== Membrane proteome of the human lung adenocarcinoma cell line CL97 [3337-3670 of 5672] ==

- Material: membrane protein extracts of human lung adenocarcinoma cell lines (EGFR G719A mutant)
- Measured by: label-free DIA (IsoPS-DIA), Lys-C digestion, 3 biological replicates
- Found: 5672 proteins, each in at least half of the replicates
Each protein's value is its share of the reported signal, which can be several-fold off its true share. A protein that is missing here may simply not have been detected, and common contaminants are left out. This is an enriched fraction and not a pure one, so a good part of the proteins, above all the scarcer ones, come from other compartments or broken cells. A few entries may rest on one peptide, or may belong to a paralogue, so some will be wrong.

Large ribosomal subunit protein bL33m (MRPL33): 19 ppm, known location: mitochondrion; Ras-related C3 botulinum toxin substrate 2 (RAC2): 19 ppm, known location: cytoplasm; Lysine-specific demethylase 2A (KDM2A): 19 ppm, known location: nucleus and nucleoplasm; Twinfilin-1 (TWF1): 19 ppm, known location: cytoplasm and cytoskeleton; Large ribosomal subunit protein eL37 (RPL37): 19 ppm, known location: cytoplasm; General transcription factor IIH subunit 2 (GTF2H2/GTF2H2C): 19 ppm, known location: nucleus; Cell death regulator Aven (AVEN): 19 ppm, known location: endomembrane system; E3 ubiquitin-protein ligase SMURF2 (SMURF2): 19 ppm, known location: nucleus and cytoplasm; U3 small nucleolar RNA-associated protein 4 homolog (UTP4): 19 ppm, known location: nucleus and nucleolus; HEAT repeat-containing protein 5A (HEATR5A): 19 ppm; Basal cell adhesion molecule (BCAM): 19 ppm, known location: cell membrane; Deoxynucleotidyltransferase terminal-interacting protein 2 (DNTTIP2): 19 ppm, known location: nucleus and nucleolus; Vacuolar protein sorting-associated protein 26C (VPS26C): 19 ppm, known location: endosome; Tudor domain-containing protein 7 (TDRD7): 19 ppm, known location: cytoplasm; Vam6/Vps39-like protein (VPS39): 19 ppm, known location: cytoplasm and lysosome; Thioredoxin domain-containing protein 9 (TXNDC9): 19 ppm, known location: cytoplasm and nucleus; Tubulin--tyrosine ligase-like protein 12 (TTLL12): 19 ppm, known location: cytoplasm and midbody; Charged multivesicular body protein 5 (CHMP5): 19 ppm, known location: cytoplasm and cytosol; Large ribosomal subunit protein uL16m (MRPL16): 19 ppm, known location: mitochondrion; Tyrosine-protein kinase BAZ1B (BAZ1B): 19 ppm, known location: nucleus; NADH dehydrogenase [ubiquinone] 1 beta subcomplex subunit 11, mitochondrial (NDUFB11): 19 ppm, known location: mitochondrion; WD repeat-containing protein 44 (WDR44): 19 ppm, known location: cytoplasm and cytosol.
Ribosomal RNA-processing protein 8 (RRP8): 19 ppm, known location: nucleus and nucleolus; LanC-like protein 2 (LANCL2): 19 ppm, known location: nucleus and cytoplasm; Ubiquitin carboxyl-terminal hydrolase isozyme L5 (UCHL5): 19 ppm, known location: cytoplasm and nucleus; H/ACA ribonucleoprotein complex subunit 3 (NOP10): 19 ppm, known location: nucleus and nucleolus; Protein MAK16 homolog (MAK16): 19 ppm, known location: nucleus and nucleolus; Lysosomal Pro-X carboxypeptidase (PRCP): 19 ppm, known location: lysosome; Granulocyte-macrophage colony-stimulating factor receptor subunit alpha (CSF2RA): 19 ppm, known location: cell membrane and secreted; Serine/threonine-protein kinase TAO2 (TAOK2): 19 ppm, known location: cytoplasmic vesicle membrane and cytoplasm; Ubiquitin-associated and SH3 domain-containing protein B (UBASH3B): 19 ppm, known location: cytoplasm and nucleus; SWI/SNF-related matrix-associated actin-dependent regulator of chromatin subfamily B member 1 (SMARCB1): 19 ppm, known location: nucleus; E3 ubiquitin-protein ligase Midline-1 (MID1): 18 ppm, known location: cytoplasm and cytoskeleton; Carbohydrate sulfotransferase 2 (CHST2): 18 ppm, known location: Golgi; Beta-glucuronidase (GUSB): 18 ppm, known location: lysosome; Nuclear factor 1 C-type (NFIC/NFIA): 18 ppm, known location: nucleus; Chloride intracellular channel protein 2 (CLIC2): 18 ppm, known location: cytoplasm and membrane; E3 ubiquitin-protein ligase NEDD4-like (NEDD4L): 18 ppm, known location: cytoplasm and Golgi; Branched-chain alpha-ketoacid dehydrogenase kinase (BCKDK): 18 ppm, known location: mitochondrion; U4/U6 small nuclear ribonucleoprotein Prp31 (PRPF31): 18 ppm, known location: nucleus and cajal body; Neuropilin and tolloid-like protein 2 (NETO2): 18 ppm, known location: membrane; Pre-rRNA-processing protein TSR1 homolog (TSR1): 18 ppm, known location: nucleus and nucleolus; Cullin-4A (CUL4A): 18 ppm; Brefeldin A-inhibited guanine nucleotide-exchange protein 2 (ARFGEF2): 18 ppm, known location: cytoplasm and membrane.
Zinc finger RNA-binding protein (ZFR): 18 ppm, known location: nucleus and cytoplasm; Kinetochore-associated protein 1 (KNTC1): 18 ppm, known location: cytoplasm and nucleus; Liver carboxylesterase 1 (CES1): 18 ppm, known location: endoplasmic reticulum and cytoplasm; Scaffold attachment factor B1 (SAFB): 18 ppm, known location: nucleus; Signal peptide peptidase-like 3 (SPPL3): 18 ppm, known location: endoplasmic reticulum and Golgi; Putative golgin subfamily A member 8I (GOLGA8IP/GOLGA6C/GOLGA6B/…): 18 ppm, detected in 2 of 3, known location: Golgi; Claudin-12 (CLDN12): 18 ppm, known location: cell junction and tight junction; Gap junction alpha-1 protein (GJA1): 18 ppm, known location: cell membrane and cell junction; Heat shock factor protein 1 (HSF1): 18 ppm, known location: nucleus and cytoplasm; Carbohydrate sulfotransferase 3 (CHST3): 18 ppm, known location: Golgi; Glutamine-dependent NAD(+) synthetase (NADSYN1): 18 ppm; Nucleoporin NUP188 (NUP188): 18 ppm, known location: nucleus and nuclear pore complex; Mast/stem cell growth factor receptor Kit (KIT): 18 ppm, known location: cell membrane and cytoplasm; Mitochondrial glycine transporter (SLC25A38): 18 ppm, known location: mitochondrion; A-kinase anchor protein 10, mitochondrial (AKAP10): 18 ppm, known location: mitochondrion and membrane; Xaa-Pro aminopeptidase 3 (XPNPEP3): 18 ppm, known location: mitochondrion and cytoplasm; Mixed lineage kinase domain-like protein (MLKL): 18 ppm, known location: cytoplasm and cell membrane; mRNA export factor RAE1 (RAE1): 18 ppm, known location: cytoplasm and nucleus; Protein FAM216A (FAM216A): 18 ppm; Ciliary neurotrophic factor receptor subunit alpha (CNTFR): 18 ppm, known location: cell membrane; Metalloproteinase inhibitor 2 (TIMP2): 18 ppm, known location: secreted; Tyrosine-protein phosphatase non-receptor type 13 (PTPN13): 18 ppm, known location: cytoplasm and cytoskeleton.
Ectonucleotide pyrophosphatase/phosphodiesterase family member 3 (ENPP3): 18 ppm, known location: cell membrane and apical cell membrane; Ectonucleotide pyrophosphatase/phosphodiesterase family member 5 (ENPP5): 18 ppm, known location: secreted and membrane; Protein phosphatase 1G (PPM1G): 18 ppm, known location: cytoplasm and membrane; UDP-sugar transporter protein SLC35A5 (SLC35A5): 18 ppm, known location: Golgi; Trafficking protein particle complex subunit 6B (TRAPPC6B): 18 ppm, known location: Golgi and endoplasmic reticulum; Metaxin-2 (MTX2): 18 ppm, known location: mitochondrion; Zinc phosphodiesterase ELAC protein 2 (ELAC2): 18 ppm, known location: mitochondrion and nucleus; Rhomboid domain-containing protein 2 (RHBDD2): 18 ppm, known location: Golgi; Protein Red (IK): 18 ppm, known location: nucleus and nucleoplasm; Receptor-interacting serine/threonine-protein kinase 1 (RIPK1): 18 ppm, known location: cytoplasm and cell membrane; PALM2-AKAP2 fusion protein (PALM2AKAP2): 18 ppm, known location: apical cell membrane; Palmitoyl-protein thioesterase 1 (PPT1): 18 ppm, known location: lysosome and secreted; Contactin-1 (CNTN1): 18 ppm, known location: cell membrane; Vacuolar protein sorting-associated protein 37A (VPS37A): 18 ppm, known location: late endosome membrane and nucleus; Regulator of microtubule dynamics protein 2 (RMDN2): 18 ppm, known location: membrane and cytoplasm; F-box/LRR-repeat protein 20 (FBXL20): 18 ppm, known location: cytoplasm; Mitogen-activated protein kinase 8 (MAPK8): 18 ppm, known location: cytoplasm and nucleus; Phosphatidate cytidylyltransferase, mitochondrial (TAMM41): 18 ppm, known location: mitochondrion; Aminoacyl tRNA synthase complex-interacting multifunctional protein 1 (AIMP1): 18 ppm, known location: nucleus and cytoplasm; Insulin-like growth factor-binding protein 3 (IGFBP3): 18 ppm, known location: secreted and nucleus; LIM domain only protein 7 (LMO7): 18 ppm; DNA damage-regulated autophagy modulator protein 2 (DRAM2): 18 ppm, known location: lysosome and photoreceptor inner segment.
Constitutive coactivator of PPAR-gamma-like protein 2 (FAM120C): 18 ppm; Mitochondrial inner membrane protease subunit 2 (IMMP2L): 18 ppm, known location: mitochondrion; Protein SETSIP (SETSIP/SET): 18 ppm, known location: cytoplasm and nucleus; Dehydrogenase/reductase SDR family member 1 (DHRS1): 18 ppm, known location: endoplasmic reticulum; Survival motor neuron protein (SMN1): 18 ppm, known location: nucleus and gem; Pumilio homolog 2 (PUM2): 18 ppm, known location: cytoplasm and cytoplasmic granule; Protein O-mannosyl-transferase TMTC4 (TMTC4): 18 ppm, known location: membrane and endoplasmic reticulum; Syntaxin-11 (STX11): 18 ppm, known location: membrane and Golgi; N-alpha-acetyltransferase 10 (NAA10): 18 ppm, known location: cytoplasm and nucleus; Casein kinase I isoform epsilon (CSNK1E): 18 ppm, known location: cytoplasm and nucleus; Toll-like receptor 6 (TLR6): 18 ppm, known location: cell membrane and cytoplasmic vesicle; Sushi domain-containing protein 2 (SUSD2): 18 ppm, known location: cell membrane; Selenide, water dikinase 1 (SEPHS1): 18 ppm, known location: cell membrane and nucleus; Platelet-activating factor acetylhydrolase IB subunit beta (PAFAH1B1): 18 ppm, known location: cytoplasm and cytoskeleton; Ubiquitin-like modifier-activating enzyme 6 (UBA6): 18 ppm; Protein NDRG3 (NDRG3): 18 ppm; Golgi phosphoprotein 3-like (GOLPH3L): 18 ppm, known location: Golgi; Forkhead box protein K1 (FOXK1): 18 ppm, known location: nucleus and cytoplasm; Protein NipSnap homolog 3A (NIPSNAP3A): 18 ppm, known location: cytoplasm and cytosol; Mediator of RNA polymerase II transcription subunit 16 (MED16): 18 ppm, known location: nucleus; ATP-dependent Clp protease proteolytic subunit, mitochondrial (CLPP): 18 ppm, known location: mitochondrion; Coiled-coil domain-containing protein 171 (CCDC171): 18 ppm.
DnaJ homolog subfamily C member 2 (DNAJC2): 18 ppm, known location: nucleus and cytoplasm; Receptor-binding cancer antigen expressed on SiSo cells (EBAG9): 18 ppm, known location: Golgi; VPS10 domain-containing receptor SorCS2 (SORCS2): 18 ppm, known location: cell membrane and cell projection; Serine/threonine-protein kinase LMTK2 (LMTK2): 18 ppm, known location: membrane; Thyroid receptor-interacting protein 11 (TRIP11): 18 ppm, known location: Golgi and cytoplasm; AP-1 complex subunit gamma-like 2 (AP1G2): 18 ppm, known location: Golgi and cytoplasmic vesicle membrane; CAP-Gly domain-containing linker protein 1 (CLIP1): 17 ppm, known location: cytoplasm and cytoskeleton; Histone H1.3 (H1-3): 17 ppm, known location: nucleus and chromosome; GDP-fucose protein O-fucosyltransferase 1 (POFUT1): 17 ppm, known location: endoplasmic reticulum; Patatin-like phospholipase domain-containing protein 6 (PNPLA6): 17 ppm, known location: endoplasmic reticulum; Armadillo repeat-containing protein 2 (ARMC2): 17 ppm; Vesicle-associated membrane protein 2 (VAMP2/VAMP3): 17 ppm, known location: cytoplasmic vesicle and secretory vesicle; Ubiquitin carboxyl-terminal hydrolase 7 (USP7): 17 ppm, known location: nucleus and cytoplasm; Secretory carrier-associated membrane protein 5 (SCAMP5): 17 ppm, known location: cell membrane and Golgi; DnaJ homolog subfamily C member 18 (DNAJC18): 17 ppm, known location: endoplasmic reticulum; Transforming acidic coiled-coil-containing protein 1 (TACC1): 17 ppm, known location: cytoplasm and nucleus; Glycogen synthase kinase-3 beta (GSK3B): 17 ppm, known location: cytoplasm and nucleus; Retinoid-inducible serine carboxypeptidase (SCPEP1): 17 ppm, known location: secreted; COP9 signalosome complex subunit 1 (GPS1): 17 ppm, known location: cytoplasm and nucleus; Ceramide kinase (CERK): 17 ppm, known location: cytoplasm and cell membrane; Splicing factor 45 (RBM17): 17 ppm, known location: nucleus; Propionyl-CoA carboxylase alpha chain, mitochondrial (PCCA): 17 ppm, known location: mitochondrion.
Mediator of RNA polymerase II transcription subunit 14 (MED14): 17 ppm, known location: nucleus; RRP12-like protein (RRP12): 17 ppm, known location: nucleus and nucleolus; Nucleolar MIF4G domain-containing protein 1 (NOM1): 17 ppm, known location: nucleus and nucleolus; FK506-binding protein 15 (FKBP15): 17 ppm, known location: cytoplasm and cell projection; Cadherin-1 (CDH1): 17 ppm, known location: cell junction and adherens junction; Enoyl-[acyl-carrier-protein] reductase, mitochondrial (MECR): 17 ppm, known location: mitochondrion and cytoplasm; Transmembrane protein 69 (TMEM69): 17 ppm, known location: membrane; Ras-related protein Rab-39B (RAB39B): 17 ppm, known location: cell membrane and cytoplasmic vesicle membrane; Mediator of RNA polymerase II transcription subunit 15 (MED15): 17 ppm, known location: cytoplasm and nucleus; ATPase family gene 2 protein homolog A (AFG2A): 17 ppm, known location: cytoplasm and mitochondrion; Dehydrodolichyl diphosphate synthase complex subunit NUS1 (NUS1): 17 ppm, known location: endoplasmic reticulum; Ectonucleoside triphosphate diphosphohydrolase 4 (ENTPD4): 17 ppm, known location: cytoplasmic vesicle and autophagosome membrane; Neuronal pentraxin receptor (NPTXR): 17 ppm, known location: membrane; Receptor-type tyrosine-protein phosphatase mu (PTPRM): 17 ppm, known location: cell membrane; Mannose-1-phosphate guanylyltransferase catalytic subunit beta (GMPPB): 17 ppm, known location: cytoplasm; Vacuolar protein sorting-associated protein 11 homolog (VPS11): 17 ppm, known location: endosome and late endosome membrane; Receptor tyrosine-protein kinase erbB-3 (ERBB3): 17 ppm, known location: cell membrane and secreted; Laminin subunit alpha-5 (LAMA5): 17 ppm, known location: secreted and extracellular space; Exosome complex component RRP40 (EXOSC3): 17 ppm, known location: cytoplasm and nucleus; Perilipin-3 (PLIN3): 17 ppm, known location: lipid droplet and endosome membrane; N-acetylglucosamine-1-phosphotransferase subunit gamma (GNPTG): 17 ppm, known location: secreted and Golgi; Heterogeneous nuclear ribonucleoprotein H2 (HNRNPH2): 17 ppm, known location: nucleus and nucleoplasm.
Tyrosine-protein kinase SYK (SYK): 17 ppm, known location: cell membrane and cytoplasm; UDP-GalNAc:beta-1,3-N-acetylgalactosaminyltransferase 1 (B3GALNT1): 17 ppm, known location: Golgi; ATP-dependent DNA helicase DDX31 (DDX31): 17 ppm, known location: nucleus and nucleolus; E3 ubiquitin-protein ligase BRE1A (RNF20): 17 ppm, known location: nucleus; Prefoldin subunit 2 (PFDN2): 17 ppm, known location: nucleus and cytoplasm; Protein canopy homolog 3 (CNPY3): 17 ppm, known location: endoplasmic reticulum; 24-hydroxycholesterol 7-alpha-hydroxylase (CYP39A1): 17 ppm, known location: endoplasmic reticulum and microsome membrane; Deoxynucleotidyltransferase terminal-interacting protein 1 (DNTTIP1): 17 ppm, known location: nucleus; Protein virilizer homolog (VIRMA): 17 ppm, known location: nucleus and nucleoplasm; Rho guanine nucleotide exchange factor 28 (ARHGEF28): 17 ppm, known location: cytoplasm and cell membrane; Acidic leucine-rich nuclear phosphoprotein 32 family member A (ANP32A): 17 ppm, known location: nucleus and cytoplasm; V-type proton ATPase subunit H (ATP6V1H): 17 ppm, known location: cytoplasmic vesicle and clathrin-coated vesicle membrane; Nuclear pore glycoprotein p62 (NUP62): 17 ppm, known location: nucleus and nuclear pore complex; GTP-binding protein 10 (GTPBP10): 17 ppm, known location: nucleus and nucleolus; Persulfide dioxygenase ETHE1, mitochondrial (ETHE1): 17 ppm, known location: cytoplasm and nucleus; ATP-dependent RNA helicase DHX8 (DHX8): 17 ppm, known location: nucleus; Integrator complex subunit 7 (INTS7): 17 ppm, known location: nucleus and chromosome; Protein YIF1B (YIF1B): 17 ppm, known location: endoplasmic reticulum and Golgi; Na(+)/H(+) exchange regulatory cofactor NHE-RF1 (NHERF1): 17 ppm, known location: cytoplasm and apical cell membrane; ATP-binding cassette sub-family C member 2 (ABCC2): 17 ppm, known location: apical cell membrane; Protein PALS1 (PALS1): 17 ppm, known location: Golgi and cell membrane; Short/branched chain specific acyl-CoA dehydrogenase, mitochondrial (ACADSB): 17 ppm, known location: mitochondrion.
Paired amphipathic helix protein Sin3a (SIN3A): 17 ppm, known location: nucleus and nucleolus; V-type proton ATPase 116 kDa subunit a 4 (ATP6V0A4): 17 ppm, known location: apical cell membrane and basolateral cell membrane; Far upstream element-binding protein 2 (KHSRP): 17 ppm, known location: nucleus and cytoplasm; MARVEL domain-containing protein 2 (MARVELD2): 17 ppm, known location: cell membrane and cell junction; Exosome complex component 10 (EXOSC10): 17 ppm, known location: cytoplasm and nucleus; GATOR2 complex protein MIOS (MIOS): 17 ppm, known location: lysosome; tRNA N6-adenosine threonylcarbamoyltransferase (OSGEP): 17 ppm, known location: cytoplasm and nucleus; Polyadenylate-binding protein 2 (PABPN1): 17 ppm, known location: nucleus and cytoplasm; Aldehyde dehydrogenase, dimeric NADP-preferring (ALDH3A1): 17 ppm, known location: cytoplasm; Pre-mRNA-splicing factor 38B (PRPF38B): 17 ppm, known location: nucleus; NADH dehydrogenase [ubiquinone] iron-sulfur protein 4, mitochondrial (NDUFS4): 17 ppm, known location: mitochondrion; Alpha-1,3-mannosyl-glycoprotein 4-beta-N-acetylglucosaminyltransferase A (MGAT4A): 17 ppm, known location: Golgi and secreted; DNA-directed RNA polymerase II subunit RPB7 (POLR2G): 17 ppm, known location: nucleus; Origin recognition complex subunit 4 (ORC4): 17 ppm, known location: nucleus; Kit ligand (KITLG): 17 ppm, known location: cell membrane and cytoplasm; Transmembrane protein 45B (TMEM45B): 17 ppm, known location: endosome membrane and lysosome; Polycomb protein EED (EED): 17 ppm, known location: nucleus and chromosome; Vacuolar protein sorting-associated protein 16 homolog (VPS16): 17 ppm, known location: late endosome membrane and lysosome; Polyamine-modulated factor 1-binding protein 1 (PMFBP1): 17 ppm, known location: cell projection and cilium; ELKS/Rab6-interacting/CAST family member 1 (ERC1): 17 ppm, known location: cytoplasm and cytoskeleton; GRAM domain-containing protein 2B (GRAMD2B): 17 ppm; Mediator of RNA polymerase II transcription subunit 24 (MED24): 17 ppm, known location: nucleus.
Nucleolar GTP-binding protein 2 (GNL2): 17 ppm, known location: nucleus and nucleolus; Tetraspanin-3 (TSPAN3): 17 ppm, known location: membrane; Protein FAM210B, mitochondrial (FAM210B): 17 ppm, known location: mitochondrion; Probable N-acetyltransferase 14 (NAT14): 17 ppm, known location: membrane; RNA polymerase-associated protein CTR9 homolog (CTR9): 17 ppm, known location: nucleus; FH1/FH2 domain-containing protein 1 (FHOD1): 17 ppm, known location: cytoplasm and cytoskeleton; U3 small nucleolar RNA-associated protein 15 homolog (UTP15): 17 ppm, known location: nucleus and nucleolus; Stannin (SNN): 17 ppm, known location: mitochondrion; Histone-arginine methyltransferase CARM1 (CARM1): 17 ppm, known location: nucleus and cytoplasm; Transmembrane protein 14DP (TMEM14DP/TMEM14B): 17 ppm, known location: membrane; Nucleolar protein 9 (NOP9): 17 ppm; Protein cordon-bleu (COBL): 17 ppm, known location: cell membrane and cytoplasm; Caspase-8 (CASP8): 17 ppm, known location: cytoplasm and nucleus; Deoxycytidine kinase (DCK): 17 ppm, known location: nucleus; Elongin-C (ELOC): 17 ppm, known location: nucleus; 1-acyl-sn-glycerol-3-phosphate acyltransferase delta (AGPAT4): 17 ppm, known location: endoplasmic reticulum; Large proline-rich protein BAG6 (BAG6): 17 ppm, known location: cytoplasm and cytosol; LIM and calponin homology domains-containing protein 1 (LIMCH1): 17 ppm, known location: cytoplasm and cytoskeleton; Lipopolysaccharide-responsive and beige-like anchor protein (LRBA): 17 ppm, known location: cell membrane and endoplasmic reticulum; DCN1-like protein 3 (DCUN1D3): 17 ppm, known location: cell membrane and cytoplasm; Pirin (PIR): 17 ppm, known location: nucleus and cytoplasm; Serine/threonine-protein kinase SIK3 (SIK3): 16 ppm, known location: cytoplasm.
Kinesin light chain 2 (KLC2): 16 ppm, known location: cytoplasm and cytoskeleton; Apolipoprotein L3 (APOL3): 16 ppm, known location: cytoplasm; Deoxyribose-phosphate aldolase (DERA): 16 ppm, known location: cytoplasm and cytoplasmic granule; ATP-dependent 6-phosphofructokinase, muscle type (PFKM): 16 ppm, known location: cytoplasm; U4/U6.U5 small nuclear ribonucleoprotein 27 kDa protein (SNRNP27): 16 ppm, known location: nucleus; GTP-binding protein Rit1 (RIT1): 16 ppm, known location: cell membrane; Mitochondrial inner membrane protein Mpv17 (MPV17): 16 ppm, known location: mitochondrion; GPI alpha-1,4-mannosyltransferase I, catalytic subunit (PIGM): 16 ppm, known location: endoplasmic reticulum; Serine/threonine-protein phosphatase 5 (PPP5C): 16 ppm, known location: nucleus and cytoplasm; Vacuolar protein sorting-associated protein 26B (VPS26B): 16 ppm, known location: cytoplasm and membrane; Cytochrome P450 1B1 (CYP1B1): 16 ppm, known location: endoplasmic reticulum and microsome membrane; TBC1 domain family member 10A (TBC1D10A): 16 ppm, known location: cell projection and microvillus; Protein O-mannosyl-transferase TMEM260 (TMEM260): 16 ppm, known location: endoplasmic reticulum and membrane; MORC family CW-type zinc finger protein 3 (MORC3): 16 ppm, known location: nucleus and nucleoplasm; Probable cysteine--tRNA ligase, mitochondrial (CARS2): 16 ppm, known location: mitochondrion; Epsin-2 (EPN2): 16 ppm, known location: cytoplasm and cytoplasmic vesicle; Dipeptidyl peptidase 9 (DPP9): 16 ppm, known location: cytoplasm and cytosol; Vesicle transport protein GOT1A (GOLT1A): 16 ppm, known location: Golgi; Nucleolar protein 14 (NOP14): 16 ppm, known location: nucleus and nucleolus; Enhancer of mRNA-decapping protein 4 (EDC4): 16 ppm, known location: cytoplasm and p-body; Serum response factor-binding protein 1 (SRFBP1): 16 ppm, known location: cytoplasm and perinuclear region; ER degradation-enhancing alpha-mannosidase-like protein 3 (EDEM3): 16 ppm, known location: endoplasmic reticulum.
Bifunctional heparan sulfate N-deacetylase/N-sulfotransferase 2 (NDST2): 16 ppm, known location: Golgi; Pleckstrin homology-like domain family A member 1 (PHLDA1): 16 ppm, known location: cytoplasm and cytoplasmic vesicle; Ras GTPase-activating protein 2 (RASA2): 16 ppm, known location: cytoplasm and perinuclear region; Structural maintenance of chromosomes protein 5 (SMC5): 16 ppm, known location: nucleus and chromosome; Chondroitin sulfate proteoglycan 4 (CSPG4): 16 ppm, known location: cell membrane and apical cell membrane; Beta-1,3-glucosyltransferase (B3GLCT): 16 ppm, known location: endoplasmic reticulum; Syntaxin-16 (STX16): 16 ppm, known location: Golgi and cytoplasm; Zinc finger MYM-type protein 3 (ZMYM3): 16 ppm, known location: nucleus; Acidic leucine-rich nuclear phosphoprotein 32 family member E (ANP32E): 16 ppm, known location: cytoplasm and nucleus; Ribonuclease P protein subunit p20 (POP7): 16 ppm, known location: nucleus and nucleolus; Metalloproteinase inhibitor 3 (TIMP3): 16 ppm, known location: secreted and extracellular space; U3 small nucleolar RNA-interacting protein 2 (RRP9): 16 ppm, known location: nucleus and nucleolus; PCI domain-containing protein 2 (PCID2): 16 ppm, known location: cytoplasm and nucleus; Large ribosomal subunit protein mL42 (MRPL42): 16 ppm, known location: mitochondrion; DNA-directed RNA polymerase I subunit RPA49 (POLR1E): 16 ppm, known location: nucleus and nucleolus; Protein Aster-B (GRAMD1B): 16 ppm, known location: endoplasmic reticulum and cell membrane; Synemin (SYNM): 16 ppm, known location: cytoplasm and cytoskeleton; ATP-sensitive inward rectifier potassium channel 15 (KCNJ15): 16 ppm, known location: membrane and cell membrane; Phosphopentomutase (PGM2): 16 ppm, known location: cytoplasm and cytosol; Kinetochore protein NDC80 homolog (NDC80): 16 ppm, known location: nucleus and chromosome; Voltage-gated potassium channel subunit beta-2 (KCNAB2): 16 ppm, known location: cytoplasm and membrane; Ras-related GTP-binding protein A (RRAGA): 16 ppm, known location: cytoplasm and nucleus.
Golgi reassembly-stacking protein 2 (GORASP2): 16 ppm, known location: Golgi and endoplasmic reticulum; Purine nucleoside phosphorylase (PNP): 16 ppm, known location: cytoplasm; Tubulin-specific chaperone E (TBCE): 16 ppm, known location: cytoplasm and cytoskeleton; NADH dehydrogenase [ubiquinone] 1 alpha subcomplex subunit 5 (NDUFA5): 16 ppm, known location: mitochondrion; Protein O-GlcNAcase (OGA): 16 ppm, known location: nucleus and cytoplasm; Replication factor C subunit 5 (RFC5): 16 ppm, known location: nucleus; Arf-GAP domain and FG repeat-containing protein 1 (AGFG1): 16 ppm, known location: nucleus and cytoplasmic vesicle; Leucine-rich repeat-containing protein 40 (LRRC40): 16 ppm; Rho family-interacting cell polarization regulator 1 (RIPOR1): 16 ppm, known location: cytoplasm and Golgi; Prostaglandin E synthase 2 (PTGES2): 16 ppm, known location: Golgi and cytoplasm; Cyclin-dependent kinase 11B (CDK11B): 16 ppm, known location: cytoplasm and nucleus; WD repeat-containing protein 37 (WDR37): 16 ppm, known location: cytoplasm and nucleus; Phosphatidylglycerophosphatase and protein-tyrosine phosphatase 1 (PTPMT1): 16 ppm, known location: mitochondrion; Trafficking protein particle complex subunit 11 (TRAPPC11): 16 ppm, known location: Golgi; NEDD4-like E3 ubiquitin-protein ligase WWP1 (WWP1): 16 ppm, known location: cytoplasm and cell membrane; Nardilysin (NRDC): 16 ppm, known location: mitochondrion and cell projection; Beta-1,4-galactosyltransferase 3 (B4GALT3): 16 ppm, known location: Golgi; Serine/threonine-protein kinase Nek9 (NEK9): 16 ppm, known location: cytoplasm and nucleus; Supervillin (SVIL): 16 ppm, known location: cell membrane and cytoplasm; Transcription elongation factor SPT6 (SUPT6H): 16 ppm, known location: nucleus; Transformation/transcription domain-associated protein (TRRAP): 16 ppm, known location: nucleus; OTU domain-containing protein 7B (OTUD7B): 16 ppm, known location: cytoplasm and nucleus.
TBC1 domain family member 24 (TBC1D24): 16 ppm, known location: cell membrane and cytoplasm; F-actin-uncapping protein LRRC16A (CARMIL1): 16 ppm, known location: cytoplasm and cytoskeleton; Insulin receptor (INSR): 16 ppm, known location: cell membrane and late endosome; Ubiquilin-4 (UBQLN4): 16 ppm, known location: nucleus and cytoplasm; Small ribosomal subunit protein eS28 (RPS28): 16 ppm, known location: cytoplasm and cytosol; DNA repair protein XRCC4 (XRCC4): 16 ppm, known location: nucleus and chromosome; Phospholipid-transporting ATPase ABCA7 (ABCA7): 16 ppm, known location: cell membrane and Golgi; Protein S100-A13 (S100A13): 16 ppm, known location: cytoplasm and secreted; Centromere protein F (CENPF): 16 ppm, known location: cytoplasm and perinuclear region; Trafficking protein particle complex subunit 8 (TRAPPC8): 16 ppm, known location: Golgi; Cyclin-dependent kinase 9 (CDK9): 16 ppm, known location: nucleus and cytoplasm; 5-taurinomethyluridine-[tRNA] synthase subunit MTO1, mitochondrial (MTO1): 16 ppm, known location: mitochondrion; tRNA (guanine(10)-N(2))-methyltransferase TRMT11 (TRMT11): 16 ppm, known location: cytoplasm; Anterior gradient protein 2 homolog (AGR2): 16 ppm, known location: secreted and endoplasmic reticulum; Elongation factor-like GTPase 1 (EFL1): 16 ppm; Large neutral amino acids transporter small subunit 3 (SLC43A1): 16 ppm, known location: cell membrane and apical cell membrane; Cytochrome P450 4X1 (CYP4X1): 16 ppm, known location: endoplasmic reticulum and microsome membrane; Casein kinase II subunit alpha' (CSNK2A2): 16 ppm, known location: nucleus and cytoplasm; Opioid growth factor receptor (OGFR): 16 ppm, known location: cytoplasm and nucleus; C-type lectin domain family 9 member A (CLEC9A): 16 ppm, known location: membrane; Selenoprotein F (SELENOF): 16 ppm, known location: endoplasmic reticulum; Shootin-1 (SHTN1): 16 ppm, known location: perikaryon and cell projection.
Thyrotropin receptor (TSHR): 16 ppm, known location: cell membrane and basolateral cell membrane; Oxysterol-binding protein-related protein 5 (OSBPL5): 16 ppm, known location: endoplasmic reticulum; Calpain-7 (CAPN7): 16 ppm, known location: nucleus; Glycylpeptide N-tetradecanoyltransferase 2 (NMT2): 16 ppm, known location: cytoplasm and membrane; NEDD8-activating enzyme E1 catalytic subunit (UBA3): 16 ppm; STAM-binding protein (STAMBP): 16 ppm, known location: nucleus and membrane; Translational activator of cytochrome c oxidase 1 (TACO1): 16 ppm, known location: mitochondrion; U4/U6 small nuclear ribonucleoprotein Prp4 (PRPF4): 16 ppm, known location: nucleus; UDP-GlcNAc:betaGal beta-1,3-N-acetylglucosaminyltransferase 9 (B3GNT9): 16 ppm, known location: Golgi; Peptidyl-prolyl cis-trans isomerase G (PPIG): 16 ppm, known location: nucleus; Choline-phosphate cytidylyltransferase A (PCYT1A): 16 ppm, known location: cytoplasm and cytosol; Corrinoid adenosyltransferase MMAB (MMAB): 16 ppm, detected in 2 of 3, known location: mitochondrion; Gamma-glutamylcyclotransferase (GGCT): 16 ppm; Exosome complex component RRP4 (EXOSC2): 16 ppm, known location: cytoplasm and nucleus; DDB1- and CUL4-associated factor 1 (DCAF1): 16 ppm, known location: cytoplasm and nucleus; Annexin A9 (ANXA9): 16 ppm; Protein transport protein Sec24B (SEC24B): 16 ppm, known location: cytoplasmic vesicle and copii-coated vesicle membrane; Sideroflexin-2 (SFXN2): 16 ppm, known location: mitochondrion; Rho guanine nucleotide exchange factor 10 (ARHGEF10): 16 ppm; Protein PIGBOS1 (PIGBOS1): 16 ppm, known location: mitochondrion; 3-mercaptopyruvate sulfurtransferase (MPST): 15 ppm, known location: cytoplasm and mitochondrion; GTP:AMP phosphotransferase AK3, mitochondrial (AK3): 15 ppm, known location: mitochondrion.
Single Ig IL-1-related receptor (SIGIRR): 15 ppm, detected in 2 of 3, known location: membrane; Dynactin subunit 2 (DCTN2): 15 ppm, known location: cytoplasm and cytoskeleton; E3 ubiquitin-protein ligase TRIM13 (TRIM13): 15 ppm, known location: endoplasmic reticulum; Ribosomal biogenesis protein LAS1L (LAS1L): 15 ppm, known location: nucleus and nucleolus.